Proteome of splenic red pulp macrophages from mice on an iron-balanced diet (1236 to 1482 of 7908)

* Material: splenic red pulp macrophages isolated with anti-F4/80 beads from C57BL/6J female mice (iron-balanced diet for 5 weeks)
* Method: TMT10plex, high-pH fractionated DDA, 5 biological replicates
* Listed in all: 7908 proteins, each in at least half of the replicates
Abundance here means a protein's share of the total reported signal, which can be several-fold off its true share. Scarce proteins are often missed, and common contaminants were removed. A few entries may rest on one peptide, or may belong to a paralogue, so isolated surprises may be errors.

| gene name | protein id | protein | share (ppm) |
| --- | --- | --- | --- |
| Mmut | P16332 | Methylmalonyl-CoA mutase, mitochondrial | 220 |
| Atp11b | A0A0G2JE89 | Phospholipid-transporting ATPase | 220 |
| Isoc1 | Q91V64 | Isochorismatase domain-containing protein 1 | 220 |
| Dpp9 | Q8BVG4 | Dipeptidyl peptidase 9 | 220 |
| Aspscr1 | Q8VBT9 | Tether containing UBX domain for GLUT4 | 220 |
| Emc1 | Q8C7X2 | ER membrane protein complex subunit 1 | 220 |
| Mtmr6 | Q8VE11 | Phosphatidylinositol-3,5-bisphosphate 3-phosphatase MTMR6 | 220 |
| Acaa1a | Q921H8 | 3-ketoacyl-CoA thiolase A, peroxisomal | 220 |
| Lrrc40 | A0A0R4J0W6 | Leucine rich repeat containing 40, isoform CRA_a | 220 |
| Crnkl1 | P63154 | Crooked neck-like protein 1 | 220 |
| Kdm1a | A3KG93 | Lysine-specific histone demethylase 1A | 220 |
| Rab10 | P61027 | Ras-related protein Rab-10 | 220 |
| Gbf1 | Q6A099 | MKIAA0248 protein | 220 |
| Pecam1 | B1ARB3 | Platelet endothelial cell adhesion molecule | 220 |
| Abcc3 | A0A0R4J015 | Canalicular multispecific organic anion transporter 2 | 220 |
| Wdr91 | Q7TMQ7 | WD repeat-containing protein 91 | 220 |
| Mtr | A6H5Y3 | Methionine synthase | 220 |
| Utp20 | E9QK83 | Small subunit processome component 20 homolog | 220 |
| Ube2n | A2RTT4 | Ubiquitin-conjugating enzyme E2 N | 220 |
| Cox4i1 | A2RSV8 | Cytochrome c oxidase subunit 4 isoform 1, mitochondrial | 220 |
| Sfxn3 | Q91V61 | Sideroflexin-3 | 220 |
| Aldh3b1 | Q3TX25 | Aldehyde dehydrogenase | 220 |
| Lgals3bp | Q07797 | Galectin-3-binding protein | 220 |
| Cmpk2 | Q3U5Q7 | UMP-CMP kinase 2, mitochondrial | 220 |
| Prss34 | Q80UR4 | Mast cell protease-11 | 220 |
| Ube3a | O08759 | Ubiquitin-protein ligase E3A | 220 |
| Gimap8 | Q75N62 | GTPase IMAP family member 8 | 220 |
| Nasp | B1AU75 | Nuclear autoantigenic sperm protein | 220 |
| Akap9 | E9QQ10 | A-kinase anchor protein 9 | 220 |
| Pip4k2a | O70172 | Phosphatidylinositol 5-phosphate 4-kinase type-2 alpha | 220 |
| Ubash3b | Q8BGG7 | Ubiquitin-associated and SH3 domain-containing protein B | 220 |
| Fgg | Q3UEM7 | Fibrinogen gamma chain | 220 |
| Ptbp1 | P17225 | Polypyrimidine tract-binding protein 1 | 220 |
| Rtf1 | A2AQ19 | RNA polymerase-associated protein RTF1 homolog | 220 |
| Casp6 | O08738 | Caspase-6 | 220 |
| Pola1 | P33609 | DNA polymerase alpha catalytic subunit | 220 |
| Rbm28 | Q8CGC6 | RNA-binding protein 28 | 220 |
| Slc25a1 | Q8JZU2 | Tricarboxylate transport protein, mitochondrial | 220 |
| Mdn1 | A2ANY6 | Protein Mdn1 | 220 |
| Kctd12 | A0A0R4J2B2 | BTB/POZ domain-containing protein KCTD12 | 220 |
| Serpinb9 | O08797 | Protein Serpinb9 | 220 |
| Ddx18 | B2RUM8 | ATP-dependent RNA helicase DDX18 | 220 |
| Eml3 | Q8VC03 | Echinoderm microtubule-associated protein-like 3 | 220 |
| Eif4g2 | G3XA17 | Eukaryotic translation initiation factor 4 gamma 2 | 220 |
| Akt2 | Q3TY95 | MCG22777, isoform CRA_a | 220 |
| Hdgfl2 | Q3UMU9 | Hepatoma-derived growth factor-related protein 2 | 220 |
| Larp7 | Q05CL8 | La-related protein 7 | 220 |
| Helz2 | A2AS03 | Helicase with zinc finger domain 2 | 220 |
| Sorl1 | O88307 | Sortilin-related receptor | 220 |
| Arpc1a | Q9R0Q6 | Actin-related protein 2/3 complex subunit 1A | 220 |
| Lyar | Q08288 | Cell growth-regulating nucleolar protein | 220 |
| Pglyrp1 | O88593 | Peptidoglycan recognition protein 1 | 220 |
| Cops3 | O88543 | COP9 signalosome complex subunit 3 | 220 |
| Rbm3 | Q545K5 | MCG116386, isoform CRA_a | 220 |
| Elp1 | Q7TT37 | Elongator complex protein 1 | 220 |
| Hmgcl | P38060 | Hydroxymethylglutaryl-CoA lyase, mitochondrial | 220 |
| Acss1 | Q569W4 | Acetyl-coenzyme A synthetase | 220 |
| Appl1 | Q8K3H0 | DCC-interacting protein 13-alpha | 220 |
| Dnajc11 | Q5U458 | DnaJ homolog subfamily C member 11 | 220 |
| Acadsb | Q9DBL1 | Short/branched chain specific acyl-CoA dehydrogenase, mitochondrial | 220 |
| Trmt6 | Q8CE96 | tRNA (adenine(58)-N(1))-methyltransferase non-catalytic subunit TRM6 | 220 |
| Rap1gap2 | A0A171EBK8 | Rap1 GTPase-activating protein 2 | 220 |
| Rbpj | A0A0J9YTV5 | Recombining binding protein suppressor of hairless (Drosophila), isoform CRA_b | 210 |
| Snrpd2 | P62317 | Small nuclear ribonucleoprotein Sm D2 | 210 |
| Oat | P29758 | Ornithine aminotransferase, mitochondrial | 210 |
| Gpd1 | E0CXN5 | Glycerol-3-phosphate dehydrogenase | 210 |
| Eif3e | P60229 | Eukaryotic translation initiation factor 3 subunit E | 210 |
| Vps45 | P97390 | Vacuolar protein sorting-associated protein 45 | 210 |
| Gemin5 | A2AFQ9 | Gem-associated protein 5 | 210 |
| Rpl11 | Q9CXW4 | Large ribosomal subunit protein uL5 | 210 |
| Vps16 | G3X8X7 | Vacuolar protein sorting 16 (Yeast) | 210 |
| Ccdc88b | Q4QRL3 | Coiled-coil domain-containing protein 88B | 210 |
| Dido1 | Q8C9B9 | Death-inducer obliterator 1 | 210 |
| Htt | G3X9H5 | Huntingtin | 210 |
| Rufy1 | Q8BIJ7 | RUN and FYVE domain-containing protein 1 | 210 |
| Wdr5 | P61965 | WD repeat-containing protein 5 | 210 |
| Rbm22 | Q8BHS3 | Pre-mRNA-splicing factor RBM22 | 210 |
| Padi2 | Q08642 | Protein-arginine deiminase type-2 | 210 |
| Ndufs8 | Q5M9P5 | NADH dehydrogenase (Ubiquinone) Fe-S protein 8 | 210 |
| Hsdl2 | Q2TPA8 | Hydroxysteroid dehydrogenase-like protein 2 | 210 |
| Slc25a11 | Q5SX53 | Mitochondrial 2-oxoglutarate/malate carrier protein | 210 |
| Ehbp1l1 | E9QP49 | EH domain-binding protein 1-like protein 1 | 210 |
| Nup88 | Q8CEC0 | Nuclear pore complex protein Nup88 | 210 |
| Themis | Q8BGW0 | Protein THEMIS | 210 |
| Myg1 | Q9JK81 | MYG1 exonuclease | 210 |
| Adprs | Q8CG72 | ADP-ribosylhydrolase ARH3 | 210 |
| Pabpn1 | G3UY42 | Polyadenylate-binding protein 2 | 210 |
| Fndc3a | F6TLV3 | Fibronectin type-III domain-containing protein 3A | 210 |
| Arrb1 | Q8BWG8 | Beta-arrestin-1 | 210 |
| Tm9sf2 | P58021 | Transmembrane 9 superfamily member 2 | 210 |
| Eif4h | Q9WUK2 | Eukaryotic translation initiation factor 4H | 210 |
| Elac2 | Q80Y81 | Zinc phosphodiesterase ELAC protein 2 | 210 |
| Atxn2l | A0A0U1RPL0 | Ataxin-2-like protein | 210 |
| Cul4b | A2A432 | Cullin-4B | 210 |
| Uqcrfs1 | Q9CR68 | Cytochrome b-c1 complex subunit Rieske, mitochondrial | 210 |
| Arrb2 | Q91YI4 | Beta-arrestin-2 | 210 |
| Pik3r4 | Q8VD65 | Phosphoinositide 3-kinase regulatory subunit 4 | 210 |
| Chordc1 | Q9D1P4 | Cysteine and histidine-rich domain-containing protein 1 | 210 |
| Snx1 | Q6NZD2 | Sorting nexin 1 | 210 |
| Nemf | Q8CCP0 | Ribosome quality control complex subunit NEMF | 210 |
| Ap2b1 | Q9DBG3 | AP-2 complex subunit beta | 210 |
| Akap8 | Q059U9 | A kinase (PRKA) anchor protein 8 | 210 |
| Wdfy3 | G3UYW1 | WD repeat and FYVE domain-containing protein 3 | 210 |
| Ipo9 | E9QKZ2 | Importin-9 | 210 |
| Nup50 | Q9JIH2 | Nuclear pore complex protein Nup50 | 210 |
| Trim25 | Q5SU71 | E3 ubiquitin/ISG15 ligase TRIM25 | 210 |
| Ubtf | A2AWT5 | Nucleolar transcription factor 1 | 210 |
| Hltf | Q6PCN7 | Helicase-like transcription factor | 210 |
| Gm20425 | E9Q035 | Protein Gm20425 | 210 |
| Stat2 | E9QJX9 | Signal transducer and activator of transcription | 210 |
| Vps36 | Q3TSR1 | Vacuolar protein sorting 36 (Yeast) | 210 |
| Pml | Q60953 | Protein PML | 210 |
| Pccb | Q99MN9 | Propionyl-CoA carboxylase beta chain, mitochondrial | 210 |
| Golga2 | E9PUQ5 | Golgin subfamily A member 2 | 210 |
| Rps24 | P62849 | Small ribosomal subunit protein eS24 | 210 |
| Sart1 | Q9Z315 | U4/U6.U5 tri-snRNP-associated protein 1 | 210 |
| Taok3 | Q8BYC6 | Serine/threonine-protein kinase TAO3 | 210 |
| Naglu | O88325 | Alpha-N-acetylglucosaminidase | 210 |
| Dip2b | B2RQC7 | DIP2 disco-interacting protein 2 homolog B (Drosophila) | 210 |
| Tecr | Q9CY27 | Very-long-chain enoyl-CoA reductase | 210 |
| Nup214 | Q80U93 | Nuclear pore complex protein Nup214 | 210 |
| Exoc8 | Q6PGF7 | Exocyst complex component 8 | 210 |
| Ufl1 | Q8CCJ3 | E3 UFM1-protein ligase 1 | 210 |
| Brd4 | Q3UH70 | Bromodomain-containing protein 4 | 210 |
| Vps18 | Q8R307 | Vacuolar protein sorting-associated protein 18 homolog | 210 |
| Prcp | Q7TMR0 | Lysosomal Pro-X carboxypeptidase | 210 |
| Srsf5 | O35326 | Serine/arginine-rich splicing factor 5 | 210 |
| Stim1 | P70302 | Stromal interaction molecule 1 | 210 |
| Ppm1b | P36993 | Protein phosphatase 1B | 210 |
| Sort1 | Q6PHU5 | Sortilin | 210 |
| Setd3 | Q91WC0 | Actin-histidine N-methyltransferase | 200 |
| Bzw2 | Q91VK1 | eIF5-mimic protein 1 | 200 |
| Mtap | Q9CQ65 | S-methyl-5'-thioadenosine phosphorylase | 200 |
| Scarb2 | O35114 | Lysosome membrane protein 2 | 200 |
| Cwc22 | B1AYU7 | Pre-mRNA-splicing factor CWC22 homolog | 200 |
| Vps39 | Q8R5L3 | Vam6/Vps39-like protein | 200 |
| Stag2 | A2AFF6 | Cohesin subunit SA-2 | 200 |
| Tbc1d9b | Q5SVR0 | TBC1 domain family member 9B | 200 |
| Sh3gl1 | Q3TRJ7 | Endophilin-A2 | 200 |
| Hsd17b11 | Q9EQ06 | Estradiol 17-beta-dehydrogenase 11 | 200 |
| Dnpep | Q3TVK3 | Aspartyl aminopeptidase | 200 |
| Lipe | P54310 | Hormone-sensitive lipase | 200 |
| Slc27a4 | Q91VE0 | Long-chain fatty acid transport protein 4 | 200 |
| Pgp | Q8CHP8 | Glycerol-3-phosphate phosphatase | 200 |
| Gga1 | Q8R0H9 | ADP-ribosylation factor-binding protein GGA1 | 200 |
| Mtor | Q9JLN9 | Serine/threonine-protein kinase mTOR | 200 |
| Cd44 | A2APM1 | CD44 antigen | 200 |
| Gmpr2 | Q99L27 | GMP reductase 2 | 200 |
| Inpp1 | P49442 | Inositol polyphosphate 1-phosphatase | 200 |
| Txndc5 | E9PXX7 | Thioredoxin domain-containing protein 5 | 200 |
| Eif4g3 | A0A0N4SVL0 | Eukaryotic translation initiation factor 4 gamma 3 | 200 |
| Dhx58 | Q99J87 | ATP-dependent RNA helicase DHX58 | 200 |
| Ilf2 | Q9CXY6 | Interleukin enhancer-binding factor 2 | 200 |
| Igha | A0A075B6A3 | Protein Igha | 200 |
| Serpinb2 | P12388 | Plasminogen activator inhibitor 2, macrophage | 200 |
| Flot2 | Q5SS83 | Flotillin 2, isoform CRA_a | 200 |
| Fmr1 | E9QAT0 | Fragile X mental retardation protein 1 homolog | 200 |
| Copg1 | Q9QZE5 | Coatomer subunit gamma-1 | 200 |
| Snx27 | Q3UHD6 | Sorting nexin-27 | 200 |
| Yy1 | Q00899 | Transcriptional repressor protein YY1 | 200 |
| Ikzf1 | G5E8H3 | DNA-binding protein Ikaros | 200 |
| Arglu1 | Q3UL36 | Arginine and glutamate-rich protein 1 | 200 |
| Nup37 | Q9CWU9 | Nucleoporin Nup37 | 200 |
| Srrm2 | Q8BTI8 | Serine/arginine repetitive matrix protein 2 | 200 |
| Tmed9 | Q6PDC2 | Tmed9 protein | 200 |
| Cdk11b | P24788 | Cyclin-dependent kinase 11B | 200 |
| Rbm15 | Q0VBL3 | RNA-binding protein 15 | 200 |
| Eps15l1 | Q60902 | Epidermal growth factor receptor substrate 15-like 1 | 200 |
| Prpf38b | Q80SY5 | Pre-mRNA-splicing factor 38B | 200 |
| Agl | F8VPN4 | Protein Agl | 200 |
| Prkca | Q4VA93 | Protein kinase C | 200 |
| Sipa1 | E9Q0Y4 | Signal-induced proliferation-associated protein 1 | 200 |
| Atad3a | Q925I1 | ATPase family AAA domain-containing protein 3A | 200 |
| Tor1aip1 | Q921T2 | Torsin-1A-interacting protein 1 | 200 |
| Ripk3 | Q9QZL0 | Receptor-interacting serine/threonine-protein kinase 3 | 200 |
| Osbpl11 | G5E8A0 | Oxysterol-binding protein | 200 |
| Prkar2a | Q8K1M3 | Protein kinase, cAMP dependent regulatory, type II alpha | 200 |
| Cpsf2 | O35218 | Cleavage and polyadenylation specificity factor subunit 2 | 200 |
| Gnb1 | P62874 | Guanine nucleotide-binding protein G(I)/G(S)/G(T) subunit beta-1 | 200 |
| Wdr33 | Q8K4P0 | pre-mRNA 3' end processing protein WDR33 | 200 |
| Osgep | A0A0R4J1Y3 | Probable tRNA N6-adenosine threonylcarbamoyltransferase | 200 |
| Dhrs7b | Q99J47 | Dehydrogenase/reductase SDR family member 7B | 200 |
| Cirbp | P60824 | Cold-inducible RNA-binding protein | 200 |
| Spag9 | Q58A65 | C-Jun-amino-terminal kinase-interacting protein 4 | 200 |
| Myo9a | D3Z3A8 | Unconventional myosin-IXa | 200 |
| Nln | Q91YP2 | Neurolysin, mitochondrial | 200 |
| Mon2 | Q80TL7 | Protein MON2 homolog | 200 |
| Gna13 | P27601 | Guanine nucleotide-binding protein subunit alpha-13 | 200 |
| Mlkl | Q9D2Y4 | Mixed lineage kinase domain-like protein | 200 |
| Dbt | P53395 | Lipoamide acyltransferase component of branched-chain alpha-keto acid dehydrogenase complex, mitochondrial | 200 |
| Tgfbi | A1L353 | Transforming growth factor, beta induced | 200 |
| Itga6 | Q61739 | Integrin alpha-6 | 200 |
| Idh3g | P70404 | Isocitrate dehydrogenase [NAD] subunit gamma 1, mitochondrial | 200 |
| Inf2 | E9QLA5 | Inverted formin-2 | 200 |
| Frg1 | P97376 | Protein FRG1 | 200 |
| Vps41 | Q5KU39 | Vacuolar protein sorting-associated protein 41 homolog | 200 |
| Wasf2 | Q8BH43 | Actin-binding protein WASF2 | 200 |
| Sec24b | Q80ZX0 | Protein Sec24b | 200 |
| Arhgap27 | A2AB59 | Rho GTPase-activating protein 27 | 200 |
| Cox5a | P12787 | Cytochrome c oxidase subunit 5A, mitochondrial | 200 |
| Nae1 | E0CZE0 | NEDD8-activating enzyme E1 regulatory subunit | 200 |
| Rpl26 | P61255 | Large ribosomal subunit protein uL24 | 190 |
| Zmpste24 | B9EHY2 | CAAX prenyl protease 1 homolog | 190 |
| Timm50 | Q9D880 | Mitochondrial import inner membrane translocase subunit TIM50 | 190 |
| Anxa4 | P97429 | Annexin A4 | 190 |
| Stxbp5 | D3Z079 | Syntaxin-binding protein 5 | 190 |
| Rac2 | Q05144 | Ras-related C3 botulinum toxin substrate 2 | 190 |
| Pde12 | Q3TIU4 | 2',5'-phosphodiesterase 12 | 190 |
| Tecpr1 | Q80VP0 | Tectonin beta-propeller repeat-containing protein 1 | 190 |
| Nceh1 | Q8BLF1 | Neutral cholesterol ester hydrolase 1 | 190 |
| Akt1 | P31750 | RAC-alpha serine/threonine-protein kinase | 190 |
| Gtf2i | G3UYD0 | General transcription factor II-I | 190 |
| Vav3 | Q9R0C8 | Guanine nucleotide exchange factor VAV3 | 190 |
| Ccdc25 | A0PK78 | Coiled-coil domain containing 25 | 190 |
| Aak1 | Q3UHJ0 | AP2-associated protein kinase 1 | 190 |
| Cdc40 | Q9DC48 | Pre-mRNA-processing factor 17 | 190 |
| Ppp2r5a | Q6PD03 | Serine/threonine-protein phosphatase 2A 56 kDa regulatory subunit alpha isoform | 190 |
| Ppp6r3 | G5E8R4 | SAPS domain family, member 3, isoform CRA_c | 190 |
| Vat1 | Q499X4 | Synaptic vesicle membrane protein VAT-1 homolog | 190 |
| Evi2b | Q8VD58 | Protein EVI2B | 190 |
| Atp6v1h | Q8BVE3 | V-type proton ATPase subunit H | 190 |
| Sp100 | E9QA05 | Nuclear autoantigen Sp-100 | 190 |
| Lman2 | Q9DBH5 | Vesicular integral-membrane protein VIP36 | 190 |
| Fkbp8 | O35465 | Peptidyl-prolyl cis-trans isomerase FKBP8 | 190 |
| Ufsp2 | Q99K23 | Ufm1-specific protease 2 | 190 |
| Ankrd13a | Q80UP5 | Ankyrin repeat domain-containing protein 13A | 190 |
| Prpf31 | Q8CCF0 | U4/U6 small nuclear ribonucleoprotein Prp31 | 190 |
| Mroh1 | E0CZ22 | Maestro heat-like repeat-containing protein family member 1 | 190 |
| Tcirg1 | Q9JHF5 | V-type proton ATPase subunit a | 190 |
| Idh3b | Q91VA7 | Isocitrate dehydrogenase | 190 |
| Tlr7 | P58681 | Toll-like receptor 7 | 190 |
| Get3 | O54984 | ATPase GET3 | 190 |
| Ppp4r2 | A0A0R4J0U2 | Serine/threonine-protein phosphatase 4 regulatory subunit 2 | 190 |
| Fkbp15 | Q6P9Q6 | FK506-binding protein 15 | 190 |
| Dhx38 | Q80X98 | DEAH (Asp-Glu-Ala-His) box polypeptide 38 | 190 |
| Scamp3 | E9Q855 | Secretory carrier-associated membrane protein 3 | 190 |
| Dnajc3 | Q3UFV9 | DnaJ (Hsp40) homolog, subfamily C, member 3 | 190 |
| Cbl | P22682 | E3 ubiquitin-protein ligase CBL | 190 |
| Cyld | Q80TQ2 | Ubiquitin carboxyl-terminal hydrolase CYLD | 190 |
| Clcc1 | A2AEM2 | Chloride channel CLIC-like 1, isoform CRA_a | 190 |
| Asrgl1 | Q8C0M9 | Isoaspartyl peptidase/L-asparaginase | 190 |
| Aldh1l1 | Q8R0Y6 | Cytosolic 10-formyltetrahydrofolate dehydrogenase | 190 |
| Sh3bp1 | P55194 | SH3 domain-binding protein 1 | 190 |
| Rbm12 | Q8R4X3 | RNA-binding protein 12 | 190 |
| Prkd2 | Q8BZ03 | Serine/threonine-protein kinase D2 | 190 |
| Farsa | E9PWY9 | Phenylalanine--tRNA ligase alpha subunit | 190 |
| Znf512 | Q69Z99 | Zinc finger protein 512 | 190 |